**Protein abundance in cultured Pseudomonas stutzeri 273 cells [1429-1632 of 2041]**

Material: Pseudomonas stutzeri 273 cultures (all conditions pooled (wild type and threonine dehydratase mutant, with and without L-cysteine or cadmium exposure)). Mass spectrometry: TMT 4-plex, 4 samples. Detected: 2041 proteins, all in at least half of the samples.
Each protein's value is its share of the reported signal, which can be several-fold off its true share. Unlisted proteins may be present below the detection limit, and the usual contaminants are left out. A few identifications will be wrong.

| Rank | Gene | Description | Organism | Amount (ppm) |
| --- | --- | --- | --- | --- |
| 1429 | PS273GM_03835 | DEAD/DEAH box helicase | Stutzerimonas stutzeri | 160 |
| 1430 | PS273GM_08290 | Type II secretion system protein GspE | Stutzerimonas stutzeri | 160 |
| 1431 | PS273GM_05205 | dITP/XTP pyrophosphatase | Stutzerimonas stutzeri | 160 |
| 1432 | PS273GM_03675 | Cd(II)/Pb(II)-responsive transcriptional regulator | Stutzerimonas stutzeri | 160 |
| 1433 | PS273GM_22295 | Basal-body rod modification protein FlgD | Stutzerimonas stutzeri | 160 |
| 1434 | PS273GM_17815 | Ribulose phosphate epimerase | Stutzerimonas stutzeri | 150 |
| 1435 | PS273GM_21375 | Secretin | Stutzerimonas stutzeri | 150 |
| 1436 | PS273GM_17460 | RNA pseudouridine synthase | Stutzerimonas stutzeri | 150 |
| 1437 | PS273GM_01040 | Diguanylate cyclase | Stutzerimonas stutzeri | 150 |
| 1438 | CAQ69_18995 | Molybdenum cofactor biosynthesis protein B | Stutzerimonas stutzeri | 150 |
| 1439 | CH92_09405 | DUF1641 domain-containing protein | Stutzerimonas stutzeri | 150 |
| 1440 | PS273GM_02585 | Penicillin-binding protein activator | Stutzerimonas stutzeri | 150 |
| 1441 | PS273GM_06320 | ABC transporter ATP-binding protein | Stutzerimonas stutzeri | 150 |
| 1442 | PS273GM_03570 | Short-chain dehydrogenase | Stutzerimonas stutzeri | 150 |
| 1443 | PS273GM_01200 | Ferredoxin, 2Fe-2S type, ISC system | Stutzerimonas stutzeri | 150 |
| 1444 | hisH | Imidazole glycerol phosphate synthase subunit HisH | Stutzerimonas stutzeri | 150 |
| 1445 | hisE | Phosphoribosyl-ATP pyrophosphatase | Stutzerimonas stutzeri | 150 |
| 1446 | PS273GM_22320 | Flagella basal body P-ring formation protein FlgA | Stutzerimonas stutzeri | 150 |
| 1447 | PK34_05925 | LysR family transcriptional regulator | Stutzerimonas stutzeri | 150 |
| 1448 | PS273GM_19995 | ABC transporter ATP-binding protein | Stutzerimonas stutzeri | 150 |
| 1449 | PS273GM_12615 | Transcriptional regulator | Stutzerimonas stutzeri | 150 |
| 1450 | PS273GM_18755 | Peptidylprolyl isomerase | Stutzerimonas stutzeri | 150 |
| 1451 | PS273GM_06405 | DUF2059 domain-containing protein | Stutzerimonas stutzeri | 150 |
| 1452 | era | GTPase Era | Stutzerimonas stutzeri | 150 |
| 1453 | rsmH | Ribosomal RNA small subunit methyltransferase H | Stutzerimonas stutzeri | 150 |
| 1454 | recR | Recombination protein RecR | Stutzerimonas stutzeri | 150 |
| 1455 | glyQ | Glycine--tRNA ligase alpha subunit | Stutzerimonas stutzeri | 150 |
| 1456 | PS273GM_01785 | Xanthine dehydrogenase small subunit | Stutzerimonas stutzeri | 150 |
| 1457 | PS273GM_00580 | Oxidoreductase | Stutzerimonas stutzeri | 150 |
| 1458 | PS273GM_02990 | DUF4136 domain-containing protein | Stutzerimonas stutzeri | 150 |
| 1459 | trpD | Anthranilate phosphoribosyltransferase | Stutzerimonas stutzeri | 150 |
| 1460 | PS273GM_07165 | DUF3617 domain-containing protein | Stutzerimonas stutzeri | 150 |
| 1461 | PS273GM_06400 | 2OG-Fe(II) oxygenase | Stutzerimonas stutzeri | 150 |
| 1462 | PS273GM_14950 | ATPase | Stutzerimonas stutzeri | 150 |
| 1463 | PS273GM_11465 | DNA-binding response regulator | Stutzerimonas stutzeri | 150 |
| 1464 | cobQ | Cobyric acid synthase | Stutzerimonas stutzeri | 150 |
| 1465 | PS273GM_01175 | Cro/Cl family transcriptional regulator | Stutzerimonas stutzeri | 150 |
| 1466 | PS273GM_00515 | Class II aldolase | Stutzerimonas stutzeri | 150 |
| 1467 | PS273GM_19635 | Probable 5-dehydro-4-deoxyglucarate dehydratase | Stutzerimonas stutzeri | 150 |
| 1468 | rph | Ribonuclease PH | Stutzerimonas stutzeri | 150 |
| 1469 | PS273GM_18020 | Tryptophan--tRNA ligase | Stutzerimonas stutzeri | 150 |
| 1470 | dcd | dCTP deaminase | Stutzerimonas stutzeri | 150 |
| 1471 | PS273GM_12925 | Bacteriophage T5 Orf172 DNA-binding domain-containing protein | Stutzerimonas stutzeri | 150 |
| 1472 | PS273GM_01630 | Sulfatase-modifying factor enzyme-like domain-containing protein | Stutzerimonas stutzeri | 150 |
| 1473 | PS273GM_21150 | Soluble calcium-activated nucleotidase 1 | Stutzerimonas stutzeri | 150 |
| 1474 | PS273GM_04650 | Acyl-CoA dehydrogenase | Stutzerimonas stutzeri | 140 |
| 1475 | PS273GM_09790 | Uncharacterized protein | Stutzerimonas stutzeri | 140 |
| 1476 | thiI | Probable tRNA sulfurtransferase | Stutzerimonas stutzeri | 140 |
| 1477 | benD | 1,6-dihydroxycyclohexa-2,4-diene-1-carboxylate dehydrogenase | Stutzerimonas stutzeri | 140 |
| 1478 | aguA | Agmatine deiminase | Stutzerimonas stutzeri | 140 |
| 1479 | QX25_09015 | Flagellar M-ring protein | Stutzerimonas stutzeri | 140 |
| 1480 | PS273GM_07050 | Cytoplasmic protein | Stutzerimonas stutzeri | 140 |
| 1481 | CH92_06750 | ApbE family protein | Stutzerimonas stutzeri | 140 |
| 1482 | PS273GM_12695 | NADH:flavin oxidoreductase | Stutzerimonas stutzeri | 140 |
| 1483 | PS273GM_06345 | ABC transmembrane type-2 domain-containing protein | Stutzerimonas stutzeri | 140 |
| 1484 | PS273GM_21450 | ATP-dependent zinc protease | Stutzerimonas stutzeri | 140 |
| 1485 | PS273GM_17075 | Mechanosensitive ion channel protein MscS | Stutzerimonas stutzeri | 140 |
| 1486 | PS273GM_05360 | Histidine kinase | Stutzerimonas stutzeri | 140 |
| 1487 | PS273GM_10825 | Histidine kinase | Stutzerimonas stutzeri | 140 |
| 1488 | PS273GM_15880 | Multidrug transporter AcrB | Stutzerimonas stutzeri | 140 |
| 1489 | PS273GM_12315 | MarR family transcriptional regulator | Stutzerimonas stutzeri | 140 |
| 1490 | rimO | Ribosomal protein S12 methylthiotransferase RimO | Stutzerimonas stutzeri | 140 |
| 1491 | moaC | Cyclic pyranopterin monophosphate synthase | Stutzerimonas stutzeri | 140 |
| 1492 | PS273GM_20545 | ABC transporter ATP-binding protein | Stutzerimonas stutzeri | 140 |
| 1493 | prmA | Ribosomal protein L11 methyltransferase | Stutzerimonas stutzeri | 140 |
| 1494 | PS273GM_13795 | HopJ type III effector protein | Stutzerimonas stutzeri | 140 |
| 1495 | PS273GM_00140 | Cupin | Stutzerimonas stutzeri | 140 |
| 1496 | PS273GM_22260 | Flagellar hook-associated protein FlgK | Stutzerimonas stutzeri | 140 |
| 1497 | xpt | Xanthine phosphoribosyltransferase | Stutzerimonas stutzeri | 140 |
| 1498 | PS273GM_01485 | DUF445 domain-containing protein | Stutzerimonas stutzeri | 140 |
| 1499 | fmt | Methionyl-tRNA formyltransferase | Stutzerimonas stutzeri | 140 |
| 1500 | PS273GM_03880 | AsnC family transcriptional regulator | Stutzerimonas stutzeri | 140 |
| 1501 | trpA | Tryptophan synthase alpha chain | Stutzerimonas stutzeri | 140 |
| 1502 | gloB | Hydroxyacylglutathione hydrolase | Stutzerimonas stutzeri | 140 |
| 1503 | PS273GM_07200 | Hybrid sensor histidine kinase/response regulator | Stutzerimonas stutzeri | 140 |
| 1504 | msrP | Protein-methionine-sulfoxide reductase catalytic subunit MsrP | Stutzerimonas stutzeri | 140 |
| 1505 | PS273GM_11410 | Two-component sensor histidine kinase | Stutzerimonas stutzeri | 130 |
| 1506 | PS273GM_22910 | Superoxide dismutase | Stutzerimonas stutzeri | 130 |
| 1507 | PS273GM_03305 | AraC family transcriptional regulator | Stutzerimonas stutzeri | 130 |
| 1508 | PS273GM_08545 | Flagellin | Stutzerimonas stutzeri | 130 |
| 1509 | secY | Protein translocase subunit SecY | Stutzerimonas stutzeri | 130 |
| 1510 | PS273GM_16240 | tRNA threonylcarbamoyladenosine dehydratase | Stutzerimonas stutzeri | 130 |
| 1511 | PS273GM_14075 | Magnesium/cobalt efflux protein | Stutzerimonas stutzeri | 130 |
| 1512 | PS273GM_00290 | Lipoprotein | Stutzerimonas stutzeri | 130 |
| 1513 | PS273GM_06520 | Diguanylate cyclase | Stutzerimonas stutzeri | 130 |
| 1514 | PS273GM_22220 | NAD(P)-dependent oxidoreductase | Stutzerimonas stutzeri | 130 |
| 1515 | PS273GM_22130 | Type II secretion system protein GspC N-terminal domain-containing protein | Stutzerimonas stutzeri | 130 |
| 1516 | hisI | Phosphoribosyl-AMP cyclohydrolase | Stutzerimonas stutzeri | 130 |
| 1517 | ate | Putative arginyl-tRNA--protein transferase | Stutzerimonas stutzeri | 130 |
| 1518 | PS273GM_04735 | Chemotaxis protein CheR | Stutzerimonas stutzeri | 130 |
| 1519 | PS273GM_01440 | SIMPL domain-containing protein | Stutzerimonas stutzeri | 130 |
| 1520 | PSTAB_3561 | Alkyl hydroperoxide reductase AhpD | Stutzerimonas stutzeri | 130 |
| 1521 | PS273GM_01215 | Iron-binding protein IscA | Stutzerimonas stutzeri | 130 |
| 1522 | PS273GM_02910 | Histidine kinase | Stutzerimonas stutzeri | 130 |
| 1523 | queE | 7-carboxy-7-deazaguanine synthase | Stutzerimonas stutzeri | 130 |
| 1524 | PS273GM_09640 | FecR protein domain-containing protein | Stutzerimonas stutzeri | 130 |
| 1525 | PS273GM_20895 | NAD(P)-dependent oxidoreductase | Stutzerimonas stutzeri | 130 |
| 1526 | PS273GM_10340 | Nucleoside diphosphate kinase regulator | Stutzerimonas stutzeri | 130 |
| 1527 | PS273GM_06475 | N-carbamoylputrescine amidase | Stutzerimonas stutzeri | 130 |
| 1528 | PS273GM_02370 | SAM-dependent methyltransferase | Stutzerimonas stutzeri | 130 |
| 1529 | CH92_02240 | Transcriptional regulator SutA RNAP-binding domain-containing protein | Stutzerimonas stutzeri | 130 |
| 1530 | PS273GM_04530 | Uncharacterized protein | Stutzerimonas stutzeri | 130 |
| 1531 | CH92_07850 | Magnesium transporter MgtE | Stutzerimonas stutzeri | 130 |
| 1532 | pyrF | Orotidine 5-phosphate decarboxylase | Stutzerimonas stutzeri | 130 |
| 1533 | PS273GM_07785 | NADH-flavin reductase | Stutzerimonas stutzeri | 130 |
| 1534 | PS273GM_01905 | LemA family protein | Stutzerimonas stutzeri | 130 |
| 1535 | PS273GM_19960 | Ethyl tert-butyl ether degradation protein EthD | Stutzerimonas stutzeri | 130 |
| 1536 | QX25_06220 | Endonuclease/exonuclease/phosphatase domain-containing protein | Stutzerimonas stutzeri | 130 |
| 1537 | recC | RecBCD enzyme subunit RecC | Stutzerimonas stutzeri | 130 |
| 1538 | PS273GM_10740 | 7,8-dihydroneopterin aldolase | Stutzerimonas stutzeri | 130 |
| 1539 | PS273GM_02805 | PTS IIA-like nitrogen-regulatory protein PtsN | Stutzerimonas stutzeri | 130 |
| 1540 | PS273GM_21395 | Transporter | Stutzerimonas stutzeri | 130 |
| 1541 | PS273GM_22790 | Thiol:disulfide interchange protein | Stutzerimonas stutzeri | 130 |
| 1542 | PS273GM_11930 | CreA protein | Stutzerimonas stutzeri | 130 |
| 1543 | CAQ69_20965 | Alcohol dehydrogenase | Stutzerimonas stutzeri | 130 |
| 1544 | PS273GM_06690 | Disulfide bond formation protein DsbA | Stutzerimonas stutzeri | 130 |
| 1545 | PS273GM_07740 | 16S rRNA (Cytosine(967)-C(5))-methyltransferase | Stutzerimonas stutzeri | 130 |
| 1546 | PS273GM_17940 | Adenylate cyclase | Stutzerimonas stutzeri | 130 |
| 1547 | PS273GM_12515 | Nitric oxide reductase transcription regulator | Stutzerimonas stutzeri | 130 |
| 1548 | PS273GM_09595 | Methanol dehydrogenase | Stutzerimonas stutzeri | 130 |
| 1549 | flhA | Flagellar biosynthesis protein FlhA | Stutzerimonas stutzeri | 130 |
| 1550 | PS273GM_04275 | Flagellar motor protein MotB | Stutzerimonas stutzeri | 130 |
| 1551 | PS273GM_13280 | D-glucuronyl C5-epimerase C-terminal domain-containing protein | Stutzerimonas stutzeri | 130 |
| 1552 | CH92_05435 | Glyoxalase I | Stutzerimonas stutzeri | 120 |
| 1553 | PS273GM_05735 | Flagellar protein FliL | Stutzerimonas stutzeri | 120 |
| 1554 | hemE | Uroporphyrinogen decarboxylase | Stutzerimonas stutzeri | 120 |
| 1555 | PS273GM_19815 | Peptidase S9 | Stutzerimonas stutzeri | 120 |
| 1556 | PS273GM_03275 | Uncharacterized protein | Stutzerimonas stutzeri | 120 |
| 1557 | mtgA | Biosynthetic peptidoglycan transglycosylase | Stutzerimonas stutzeri | 120 |
| 1558 | PS273GM_19125 | Chemotaxis protein CheC | Stutzerimonas stutzeri | 120 |
| 1559 | PS273GM_23225 | Phosphoribosyltransferase | Stutzerimonas stutzeri | 120 |
| 1560 | PS273GM_04300 | Molecular chaperone | Stutzerimonas stutzeri | 120 |
| 1561 | PS273GM_20020 | Uncharacterized protein | Stutzerimonas stutzeri | 120 |
| 1562 | fliN | Flagellar motor switch protein FliN | Stutzerimonas stutzeri | 120 |
| 1563 | CH92_17750 | Kinase | Stutzerimonas stutzeri | 120 |
| 1564 | PS273GM_18880 | C4-dicarboxylate ABC transporter | Stutzerimonas stutzeri | 120 |
| 1565 | PS273GM_06200 | Peptidoglycan-binding protein | Stutzerimonas stutzeri | 120 |
| 1566 | PS273GM_10465 | Glyoxalase | Stutzerimonas stutzeri | 120 |
| 1567 | PS273GM_03225 | TetR family transcriptional regulator | Stutzerimonas stutzeri | 120 |
| 1568 | PS273GM_07890 | DUF1993 domain-containing protein | Stutzerimonas stutzeri | 120 |
| 1569 | PS273GM_04910 | DUF3509 domain-containing protein | Stutzerimonas stutzeri | 120 |
| 1570 | PS273GM_17080 | Sulfurtransferase | Stutzerimonas stutzeri | 120 |
| 1571 | glgA | Glycogen synthase | Stutzerimonas stutzeri | 120 |
| 1572 | PS273GM_17735 | Endoglucanase | Stutzerimonas stutzeri | 120 |
| 1573 | PS273GM_13550 | Aminotransferase | Stutzerimonas stutzeri | 120 |
| 1574 | CH92_07480 | Alpha-glucosidase | Stutzerimonas stutzeri | 120 |
| 1575 | PS273GM_05275 | Hybrid sensor histidine kinase/response regulator | Stutzerimonas stutzeri | 120 |
| 1576 | PS273GM_08625 | 3-carboxymuconate cyclase | Stutzerimonas stutzeri | 120 |
| 1577 | rnpA | Ribonuclease P protein component | Stutzerimonas stutzeri | 120 |
| 1578 | ilvH | Acetolactate synthase 3 regulatory subunit | Stutzerimonas stutzeri | 120 |
| 1579 | PS273GM_20855 | Cation transporter | Stutzerimonas stutzeri | 120 |
| 1580 | PS273GM_03655 | ATP-dependent Zn protease | Stutzerimonas stutzeri | 120 |
| 1581 | PS273GM_12800 | AraC family transcriptional regulator | Stutzerimonas stutzeri | 120 |
| 1582 | PS273GM_21550 | Hydrolase TatD | Stutzerimonas stutzeri | 120 |
| 1583 | PS273GM_02075 | Helix-turn-helix transcriptional regulator | Stutzerimonas stutzeri | 120 |
| 1584 | PS273GM_10425 | Transcriptional regulator | Stutzerimonas stutzeri | 120 |
| 1585 | PS273GM_13765 | Peptidyl-prolyl cis-trans isomerase | Stutzerimonas stutzeri | 120 |
| 1586 | PS273GM_03345 | NADH dehydrogenase | Stutzerimonas stutzeri | 120 |
| 1587 | PS273GM_22290 | Flagellar hook protein FlgE | Stutzerimonas stutzeri | 120 |
| 1588 | PS273GM_07150 | Ferrioxamine B receptor | Stutzerimonas stutzeri | 120 |
| 1589 | PS273GM_16205 | Protein kinase | Stutzerimonas stutzeri | 120 |
| 1590 | PS273GM_16015 | Glycerophosphodiester phosphodiesterase | Stutzerimonas stutzeri | 120 |
| 1591 | PS273GM_12250 | Dimethylallyltransferase | Stutzerimonas stutzeri | 120 |
| 1592 | PS273GM_05630 | N-acetylmuramoyl-L-alanine amidase | Stutzerimonas stutzeri | 120 |
| 1593 | PS273GM_09590 | LemA family protein | Stutzerimonas stutzeri | 120 |
| 1594 | PS273GM_03990 | Histidine kinase | Stutzerimonas stutzeri | 120 |
| 1595 | PS273GM_14715 | Ferredoxin--NAD(+) reductase | Stutzerimonas stutzeri | 110 |
| 1596 | PS273GM_00790 | Copper oxidase | Stutzerimonas stutzeri | 110 |
| 1597 | yadF | Carbonic anhydrase | Stutzerimonas stutzeri | 110 |
| 1598 | PS273GM_16595 | Uncharacterized protein | Stutzerimonas stutzeri | 110 |
| 1599 | PS273GM_20925 | NADP-dependent oxidoreductase | Stutzerimonas stutzeri | 110 |
| 1600 | mtnC | Enolase-phosphatase E1 | Stutzerimonas stutzeri | 110 |
| 1601 | PS273GM_05370 | SAM-dependent methyltransferase | Stutzerimonas stutzeri | 110 |
| 1602 | PS273GM_02415 | Biotin carboxyl carrier protein of acetyl-CoA carboxylase | Stutzerimonas stutzeri | 110 |
| 1603 | tsaD | tRNA N6-adenosine threonylcarbamoyltransferase | Stutzerimonas stutzeri | 110 |
| 1604 | mpl | UDP-N-acetylmuramate--L-alanyl-gamma-D-glutamyl-meso-2,6-diaminoheptandioate ligase | Stutzerimonas stutzeri | 110 |
| 1605 | PS273GM_16055 | Biopolymer transporter ExbB | Stutzerimonas stutzeri | 110 |
| 1606 | PS273GM_06370 | dTDP-4-dehydrorhamnose reductase | Stutzerimonas stutzeri | 110 |
| 1607 | PS273GM_04420 | Metal ABC transporter ATPase | Stutzerimonas stutzeri | 110 |
| 1608 | PS273GM_15845 | DUF2025 domain-containing protein | Stutzerimonas stutzeri | 110 |
| 1609 | PS273GM_00780 | Copper resistance protein CopB | Stutzerimonas stutzeri | 110 |
| 1610 | CH92_20315 | UPF0149 protein CH92_20315 | Stutzerimonas stutzeri | 110 |
| 1611 | miaA | tRNA dimethylallyltransferase | Stutzerimonas stutzeri | 110 |
| 1612 | AB691_2418 | Allophanate hydrolase | Pseudomonas stutzeri | 110 |
| 1613 | PS273GM_10420 | Transcriptional regulator | Stutzerimonas stutzeri | 110 |
| 1614 | CH92_10625 | MerR family transcriptional regulator | Stutzerimonas stutzeri | 110 |
| 1615 | CH92_03795 | Uncharacterized protein | Stutzerimonas stutzeri | 110 |
| 1616 | queC | 7-cyano-7-deazaguanine synthase | Stutzerimonas stutzeri | 110 |
| 1617 | PS273GM_05125 | Putative pre-16S rRNA nuclease | Stutzerimonas stutzeri | 110 |
| 1618 | PS273GM_17250 | Carbonate dehydratase | Stutzerimonas stutzeri | 110 |
| 1619 | PS273GM_11720 | Histidine kinase | Stutzerimonas stutzeri | 110 |
| 1620 | PS273GM_00445 | Ribosomal subunit interface protein | Stutzerimonas stutzeri | 110 |
| 1621 | PS273GM_21575 | AAA family ATPase | Stutzerimonas stutzeri | 110 |
| 1622 | PS273GM_17865 | ATP-dependent DNA helicase RecQ | Stutzerimonas stutzeri | 110 |
| 1623 | PS273GM_11320 | Metallopeptidase | Stutzerimonas stutzeri | 110 |
| 1624 | PS273GM_06185 | Adenylate cyclase | Stutzerimonas stutzeri | 110 |
| 1625 | PS273GM_04110 | ATP-binding protein | Stutzerimonas stutzeri | 110 |
| 1626 | CH92_00795 | Alcohol dehydrogenase | Stutzerimonas stutzeri | 110 |
| 1627 | PS273GM_01985 | Mechanosensitive ion channel protein MscS | Stutzerimonas stutzeri | 110 |
| 1628 | PS273GM_03820 | NAD(FAD)-utilizing dehydrogenase | Stutzerimonas stutzeri | 110 |
| 1629 | PS273GM_03290 | AmpE protein | Stutzerimonas stutzeri | 110 |
| 1630 | trmJ | tRNA (cytidine/uridine-2-O-)-methyltransferase TrmJ | Stutzerimonas stutzeri | 110 |
| 1631 | cmoM | tRNA 5-carboxymethoxyuridine methyltransferase | Stutzerimonas stutzeri | 110 |
| 1632 | PS273GM_05570 | DNA-binding response regulator | Stutzerimonas stutzeri | 110 |